PA3844 – GST N-terminal domain-containing protein in Pseudomonas aeruginosa

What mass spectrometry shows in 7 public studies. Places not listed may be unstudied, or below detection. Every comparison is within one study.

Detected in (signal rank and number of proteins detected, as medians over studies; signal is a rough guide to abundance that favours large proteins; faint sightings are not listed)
- cultured cells — rank 2000 of 3800 (5 studies, 1200 to 2700)
- cultured cells (Pseudomonas aeruginosa with Pseudomonas phage WCHPA-P1) — rank 2100 of 3400 (1 study)

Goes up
- Pseudomonas aeruginosa clinical isolate LESB58 grown in cation-adjusted Mueller-Hinton broth | carbenicillin (4 h) vs untreated 4 h control | 1.8-fold (n=4)
- Pseudomonas aeruginosa PAO1 cells | 10 µM D3 vs DMSO | 1.8-fold (n=4)